Title: Proteins secreted into culture medium by human adult primary fibroblasts (1 to 348 of 1743)

Primary fibroblasts from adult human donors were cultured without treatment, and the proteins they released into the conditioned medium were measured. Fibroblasts build and remodel connective tissue by secreting extracellular matrix such as collagens, fibronectin and proteoglycans. These cells serve as the reference against which iPSC-derived fibroblasts were compared.

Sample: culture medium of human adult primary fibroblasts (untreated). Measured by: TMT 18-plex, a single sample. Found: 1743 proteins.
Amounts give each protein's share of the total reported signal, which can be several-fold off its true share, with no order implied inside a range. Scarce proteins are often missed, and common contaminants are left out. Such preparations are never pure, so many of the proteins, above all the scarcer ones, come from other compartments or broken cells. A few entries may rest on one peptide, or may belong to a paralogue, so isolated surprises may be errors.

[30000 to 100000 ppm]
COL6A3 (Collagen alpha-3(VI) chain); FN1 (Fibronectin).

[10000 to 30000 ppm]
C1R (Complement C1r subcomponent); COL1A1 (Collagen alpha-1(I) chain); COL1A2 (Collagen alpha-2(I) chain); COL3A1 (Collagen alpha-1(III) chain); DCN (Decorin); FBLN1 (Fibulin-1); LAMA2 (Laminin subunit alpha-2); MMP2 (72 kDa type IV collagenase); TNC (Tenascin).

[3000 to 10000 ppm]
AHNAK (Neuroblast differentiation-associated protein AHNAK); APOD (Apolipoprotein D); C1S (Complement C1s subcomponent); C3 (Complement C3); CD109 (CD109 antigen); CFH (Complement factor H); COL5A1 (Collagen alpha-1(V) chain); COL6A1 (Collagen alpha-1(VI) chain); COL6A2 (Collagen alpha-2(VI) chain); CTSB (Cathepsin B); ECM1 (Extracellular matrix protein 1); ENPP2 (Autotaxin); FBN1 (Fibrillin-1); FBN2 (Fibrillin-2); FLNA (Filamin-A); FLNC (Filamin-C); FSTL1 (Follistatin-related protein 1); HSPG2 (Basement membrane-specific heparan sulfate proteoglycan core protein); LAMA4 (Laminin subunit alpha-4); LAMB1 (Laminin subunit beta-1); LAMC1 (Laminin subunit gamma-1); LRP1 (Prolow-density lipoprotein receptor-related protein 1); LTBP1 (Latent-transforming growth factor beta-binding protein 1); LUM (Lumican).
MXRA5 (Matrix-remodeling-associated protein 5); NID1 (Nidogen-1); NUCB1 (Nucleobindin-1); PCOLCE (Procollagen C-endopeptidase enhancer 1); PLEC (Plectin); QSOX1 (Sulfhydryl oxidase 1); SERPINE1 (Plasminogen activator inhibitor 1); SERPINF1 (Pigment epithelium-derived factor); SERPING1 (Plasma protease C1 inhibitor); SPON2 (Spondin-2); THBS1 (Thrombospondin-1); TIMP1 (Metalloproteinase inhibitor 1); TIMP2 (Metalloproteinase inhibitor 2); VIM (Vimentin).

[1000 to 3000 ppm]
ACTN4 (Alpha-actinin-4); AGRN (Agrin); AKAP12 (A-kinase anchor protein 12); ANPEP (Aminopeptidase N); ANXA2 (Annexin A2); APOE (Apolipoprotein E); CALU (Calumenin); CAPZB (F-actin-capping protein subunit beta); CD248 (Endosialin); CDH11 (Cadherin-11); CFD (Complement factor D); CLEC3B (Tetranectin); CLSTN1 (Calsyntenin-1); COL11A1 (Collagen alpha-1(XI) chain); COL12A1 (Collagen alpha-1(XII) chain); COL5A2 (Collagen alpha-2(V) chain); CSF1 (Macrophage colony-stimulating factor 1); CSPG4 (Chondroitin sulfate proteoglycan 4); CST3 (Cystatin-C); CTSL (Procathepsin L); CTSZ (Cathepsin Z); DPYSL2 (Dihydropyrimidinase-related protein 2); EEF2 (Elongation factor 2).
EFEMP1 (EGF-containing fibulin-like extracellular matrix protein 1); ENO1 (Alpha-enolase); FBLN2 (Fibulin-2); FBLN5 (Fibulin-5); FLNB (Filamin-B); FUCA2 (Plasma alpha-L-fucosidase); GALNT2 (Polypeptide N-acetylgalactosaminyltransferase 2); GAPDH (Glyceraldehyde-3-phosphate dehydrogenase); GDI2 (Rab GDP dissociation inhibitor beta); GOLM1 (Golgi membrane protein 1); GPC1 (Glypican-1); HEXB (Beta-hexosaminidase subunit beta); HSP90AA1 (Heat shock protein HSP 90-alpha); HSPA4 (Heat shock 70 kDa protein 4); HSPA5 (Endoplasmic reticulum chaperone BiP); HSPA8 (Heat shock cognate 71 kDa protein); HTRA1 (Serine protease HTRA1); IGF2R (Cation-independent mannose-6-phosphate receptor); IGFBP2 (Insulin-like growth factor-binding protein 2); IGFBP4 (Insulin-like growth factor-binding protein 4); IQGAP1 (Ras GTPase-activating-like protein IQGAP1); LAMA5 (Laminin subunit alpha-5); LGALS1 (Galectin-1).
LGALS3BP (Galectin-3-binding protein); LMNA (Prelamin-A/C); LTA4H (Leukotriene A-4 hydrolase); MAN1A1 (Mannosyl-oligosaccharide 1,2-alpha-mannosidase IA); MAP1B (Microtubule-associated protein 1B); MAP4 (Microtubule-associated protein 4); MASP1 (Mannan-binding lectin serine protease 1); MDH1 (Malate dehydrogenase, cytoplasmic); MFAP4 (Microfibril-associated glycoprotein 4); MFGE8 (Lactadherin); MMP1 (Interstitial collagenase); MRC2 (C-type mannose receptor 2); MSN (Moesin); MYH9 (Myosin-9); NID2 (Nidogen-2); NPC2 (NPC intracellular cholesterol transporter 2); NPTX2 (Neuronal pentraxin-2); OLFML3 (Olfactomedin-like protein 3); P4HB (Protein disulfide-isomerase); PAM (Peptidyl-glycine alpha-amidating monooxygenase); PAMR1 (Inactive serine protease PAMR1); PDIA3 (Protein disulfide-isomerase A3); PFN1 (Profilin-1).
PGK1 (Phosphoglycerate kinase 1); PGM1 (Phosphoglucomutase-1); PGM2 (Phosphopentomutase); PKM (Pyruvate kinase PKM); PLOD1 (Procollagen-lysine,2-oxoglutarate 5-dioxygenase 1); PLS3 (Plastin-3); POSTN (Periostin); PPIB (Peptidyl-prolyl cis-trans isomerase B); PROS1 (Vitamin K-dependent protein S); PSAP (Prosaposin); PTGDS (Prostaglandin-H2 D-isomerase); PTK7 (Inactive tyrosine-protein kinase 7); PXDN (Peroxidasin homolog); S100A6 (Protein S100-A6); SCG2 (Secretogranin-2); SDF4 (45 kDa calcium-binding protein); SEMA7A (Semaphorin-7A); SPARC (SPARC); SPTAN1 (Spectrin alpha chain, non-erythrocytic 1); SPTBN1 (Spectrin beta chain, non-erythrocytic 1); sp[11]; sp[3]; sp[6].
SSC5D (Soluble scavenger receptor cysteine-rich domain-containing protein SSC5D); STIP1 (Stress-induced-phosphoprotein 1); SVEP1 (Sushi, von Willebrand factor type A, EGF and pentraxin domain-containing protein 1); TAGLN (Transgelin); TGFBI (Transforming growth factor-beta-induced protein ig-h3); THBS2 (Thrombospondin-2); TLN1 (Talin-1); TPI1 (Triosephosphate isomerase); VASN (Vasorin); VCAN (Versican core protein); VCL (Vinculin); YWHAE (14-3-3 protein epsilon).

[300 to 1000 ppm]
ABI3BP (Target of Nesh-SH3); ACO2 (Aconitate hydratase, mitochondrial); ACTN1 (Alpha-actinin-1); ACTR2 (Actin-related protein 2); ADAM10 (Disintegrin and metalloproteinase domain-containing protein 10); ADAM9 (Disintegrin and metalloproteinase domain-containing protein 9); ADAMTS12 (A disintegrin and metalloproteinase with thrombospondin motifs 12); ADAMTSL1 (ADAMTS-like protein 1); ADM (Pro-adrenomedullin); ADSS2 (Adenylosuccinate synthetase isozyme 2); AEBP1 (Adipocyte enhancer-binding protein 1); AK2 (Adenylate kinase 2, mitochondrial); AKR1A1 (Aldo-keto reductase family 1 member A1); AKR1B1 (Aldo-keto reductase family 1 member B1); ALDOA (Fructose-bisphosphate aldolase A); ANGPTL2 (Angiopoietin-related protein 2); ANGPTL4 (Angiopoietin-related protein 4); ANXA5 (Annexin A5); ANXA6 (Annexin A6); AP2B1 (AP-2 complex subunit beta); APP (Amyloid-beta precursor protein); ARCN1 (Coatomer subunit delta); ARHGDIA (Rho GDP-dissociation inhibitor 1).
ATRN (Attractin); BGN (Biglycan); BMP1 (Bone morphogenetic protein 1); C4B (Complement C4-B); CALD1 (Caldesmon); CALM3 (Calmodulin-3); CALR (Calreticulin); CAND1 (Cullin-associated NEDD8-dissociated protein 1); CAP1 (Adenylyl cyclase-associated protein 1); CAPG (Macrophage-capping protein); CCDC80 (Coiled-coil domain-containing protein 80); CCN2 (CCN family member 2); CCT5 (T-complex protein 1 subunit epsilon); CDC37 (Hsp90 co-chaperone Cdc37); CDH2 (Cadherin-2); CFL1 (Cofilin-1); CFL2 (Cofilin-2); CHID1 (Chitinase domain-containing protein 1); CILP (Cartilage intermediate layer protein 1); CLEC11A (C-type lectin domain family 11 member A); CLIC4 (Chloride intracellular channel protein 4); CLTC (Clathrin heavy chain 1); COL18A1 (Collagen alpha-1(XVIII) chain).
COL4A2 (Collagen alpha-2(IV) chain); COLEC12 (Collectin-12); CORO1C (Coronin-1C); COTL1 (Coactosin-like protein); CPE (Carboxypeptidase E); CRABP2 (Cellular retinoic acid-binding protein 2); CTBS (Di-N-acetylchitobiase); CTHRC1 (Collagen triple helix repeat-containing protein 1); CTSC (Dipeptidyl peptidase 1); CXCL12 (Stromal cell-derived factor 1); DAG1 (Dystroglycan 1); DBI (Acyl-CoA-binding protein); DDB1 (DNA damage-binding protein 1); DKK3 (Dickkopf-related protein 3); DLD (Dihydrolipoyl dehydrogenase, mitochondrial); DPP4 (Dipeptidyl peptidase 4); DYNC1H1 (Cytoplasmic dynein 1 heavy chain 1); EEF1A1 (Elongation factor 1-alpha 1); EIF4B (Eukaryotic translation initiation factor 4B); EPRS1 (Bifunctional glutamate/proline--tRNA ligase); ERP44 (Endoplasmic reticulum resident protein 44); EXT2 (Exostosin-2); EZR (Ezrin).
FAM3C (Protein FAM3C); FAP (Prolyl endopeptidase FAP); FKBP10 (Peptidyl-prolyl cis-trans isomerase FKBP10); FKBP4 (Peptidyl-prolyl cis-trans isomerase FKBP4); FRMPD1 (FERM and PDZ domain-containing protein 1); FSCN1 (Fascin); GANAB (Neutral alpha-glucosidase AB); GATD3B (Putative glutamine amidotransferase-like class 1 domain-containing protein 3B, mitochondrial); GBE1 (1,4-alpha-glucan-branching enzyme); GGH (Gamma-glutamyl hydrolase); GLOD4 (Glyoxalase domain-containing protein 4); GM2A (Ganglioside GM2 activator); GNPDA1 (Glucosamine-6-phosphate deaminase 1); GNPTG (N-acetylglucosamine-1-phosphotransferase subunit gamma); GPI (Glucose-6-phosphate isomerase); GRN (Progranulin); GSTO1 (Glutathione S-transferase omega-1); HEXA (Beta-hexosaminidase subunit alpha); HMCN1 (Hemicentin-1); HNRNPA2B1 (Heterogeneous nuclear ribonucleoproteins A2/B1); HSP90AB1 (Heat shock protein HSP 90-beta); HSP90B1 (Endoplasmin); HSPE1 (10 kDa heat shock protein, mitochondrial).
IDH1 (Isocitrate dehydrogenase [NADP] cytoplasmic); IGFBP6 (Insulin-like growth factor-binding protein 6); IGFBP7 (Insulin-like growth factor-binding protein 7); INS (Insulin); IPO5 (Importin-5); ITGB1 (Integrin beta-1); ITGBL1 (Integrin beta-like protein 1); LAMB2 (Laminin subunit beta-2); LASP1 (LIM and SH3 domain protein 1); LDHA (L-lactate dehydrogenase A chain); LDHB (L-lactate dehydrogenase B chain); LDLR (Low-density lipoprotein receptor); LGALS3 (Galectin-3); LMAN2 (Vesicular integral-membrane protein VIP36); LOXL2 (Lysyl oxidase homolog 2); LTBP2 (Latent-transforming growth factor beta-binding protein 2); LTBP4 (Latent-transforming growth factor beta-binding protein 4); MANBA (Beta-mannosidase); MARCKS (Myristoylated alanine-rich C-kinase substrate); MDH2 (Malate dehydrogenase, mitochondrial); MGAT1 (Alpha-1,3-mannosyl-glycoprotein 2-beta-N-acetylglucosaminyltransferase); MINPP1 (Multiple inositol polyphosphate phosphatase 1); MMP14 (Matrix metalloproteinase-14).
MOXD1 (DBH-like monooxygenase protein 1); MYL6 (Myosin light polypeptide 6); NAMPT (Nicotinamide phosphoribosyltransferase); NBL1 (Neuroblastoma suppressor of tumorigenicity 1); NES (Nestin); NIBAN2 (Protein Niban 2); NPEPPS (Puromycin-sensitive aminopeptidase); NRCAM (Neuronal cell adhesion molecule); NRP1 (Neuropilin-1); NRP2 (Neuropilin-2); NUCB2 (Nucleobindin-2); NUDC (Nuclear migration protein nudC); NUDCD3 (NudC domain-containing protein 3); NUDT5 (ADP-sugar pyrophosphatase); OAF (Out at first protein homolog); PAFAH1B1 (Platelet-activating factor acetylhydrolase IB subunit beta); PAICS (Bifunctional phosphoribosylaminoimidazole carboxylase/phosphoribosylaminoimidazole succinocarboxamide synthetase); PAPPA (Pappalysin-1); PARK7 (Parkinson disease protein 7); PCDHGA11 (Protocadherin gamma-A11); PDCD6IP (Programmed cell death 6-interacting protein); PDGFRB (Platelet-derived growth factor receptor beta); PDIA4 (Protein disulfide-isomerase A4).
PEBP1 (Phosphatidylethanolamine-binding protein 1); PFDN6 (Prefoldin subunit 6); PGAM1 (Phosphoglycerate mutase 1); PGD (6-phosphogluconate dehydrogenase, decarboxylating); PGM3 (Phosphoacetylglucosamine mutase); PLIN3 (Perilipin-3); PLOD3 (Multifunctional procollagen lysine hydroxylase and glycosyltransferase LH3); PLTP (Phospholipid transfer protein); PRCP (Lysosomal Pro-X carboxypeptidase); PRDX6 (Peroxiredoxin-6); PRKCSH (Glucosidase 2 subunit beta); PSAT1 (Phosphoserine aminotransferase); PSMA6 (Proteasome subunit alpha type-6); PTGFRN (Prostaglandin F2 receptor negative regulator); PTX3 (Pentraxin-related protein PTX3); PYGB (Glycogen phosphorylase, brain form); RACK1 (Small ribosomal subunit protein RACK1); RCN1 (Reticulocalbin-1); RECK (Reversion-inducing cysteine-rich protein with Kazal motifs); RNH1 (Ribonuclease inhibitor); RPL5 (Large ribosomal subunit protein uL18); RPLP0 (Large ribosomal subunit protein uL10); RPS3 (Small ribosomal subunit protein uS3).
RPSA (Small ribosomal subunit protein uS2); RRBP1 (Ribosome-binding protein 1); S100A11 (Protein S100-A11); SELENOP (Selenoprotein P); SERBP1 (SERPINE1 mRNA-binding protein 1); SERPINA3 (Alpha-1-antichymotrypsin); SERPINB6 (Serpin B6); SERPINH1 (Serpin H1); SH3BGRL3 (SH3 domain-binding glutamic acid-rich-like protein 3); SIAE (Sialate O-acetylesterase); SND1 (Staphylococcal nuclease domain-containing protein 1); SOD1 (Superoxide dismutase [Cu-Zn]); sp[13]; sp[18]; sp[5]; sp[7]; sp[9]; SRPX (Sushi repeat-containing protein SRPX); TAGLN2 (Transgelin-2); TFPI (Tissue factor pathway inhibitor); TGFBR3 (Transforming growth factor beta receptor type 3); THBS3 (Thrombospondin-3); TKT (Transketolase).
TPM4 (Tropomyosin alpha-4 chain); TPT1 (Translationally-controlled tumor protein); TWF2 (Twinfilin-2); TXNDC5 (Thioredoxin domain-containing protein 5); TXNRD1 (Thioredoxin reductase 1, cytoplasmic); UCHL1 (Ubiquitin carboxyl-terminal hydrolase isozyme L1); UGP2 (UTP--glucose-1-phosphate uridylyltransferase); VEGFC (Vascular endothelial growth factor C); WDR1 (WD repeat-containing protein 1); YWHAH (14-3-3 protein eta); YWHAZ (14-3-3 protein zeta/delta).

Fibronectin leads the list, followed by collagens (types I, III, VI), decorin, tenascin, laminins and nidogen, a profile typical of matrix-producing fibroblasts. Complement components C1r, C1s, C3 and factor H are also prominent; fibroblasts are known to make these. Cytoplasmic proteins such as vimentin, plectin and filamin-A also appear, which likely reflects some release from cells rather than active secretion.